## ACACA (Acetyl-CoA carboxylase 1) in Macaca fascicularis

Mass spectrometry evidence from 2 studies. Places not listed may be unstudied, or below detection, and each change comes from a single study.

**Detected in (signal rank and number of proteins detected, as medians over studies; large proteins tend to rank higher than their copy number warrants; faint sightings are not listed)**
- sperm  rank 330 of 1500 (1 study)
- spinal cord  rank 1500 of 5200 (1 study)
- cerebral cortex  rank 1700 of 5300 (1 study)